== Bacteroides thetaiotaomicron BT_1911 (7-alpha-hydroxysteroid dehydrogenase) [Q8A6H3] ==

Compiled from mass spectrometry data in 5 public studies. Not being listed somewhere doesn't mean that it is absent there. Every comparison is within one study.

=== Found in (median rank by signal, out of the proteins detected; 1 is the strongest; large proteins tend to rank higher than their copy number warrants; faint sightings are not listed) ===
- cultured cells: #500 of 1900 (4 studies, 330 to 670)
- cultured cells (Bacteroides thetaiotaomicron with Agathobacter rectalis): #530 of 2000 (1 study)

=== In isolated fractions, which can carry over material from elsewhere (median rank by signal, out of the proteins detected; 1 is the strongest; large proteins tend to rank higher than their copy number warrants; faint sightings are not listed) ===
- cultured cells, membranes: #330 of 3200 (1 study)

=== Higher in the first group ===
- whole cells of Bacteroides thetaiotaomicron VPI-5482 | BT1221 (G6PDH) deletion vs wild type | 5.7-fold (n=6)
- whole cells of Bacteroides thetaiotaomicron VPI-5482 | rokA (glucokinase) deletion vs wild type | 6.2-fold (n=5)
- whole cells of Bacteroides thetaiotaomicron VPI-5482 | rokA deletion in ppGpp0 background vs ppGpp0 alone | 3.9-fold (n=6)

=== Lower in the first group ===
- whole cells of Bacteroides thetaiotaomicron VPI-5482 | ppGpp0 in rokA deletion vs rokA deletion alone | 1.6-fold (n=5)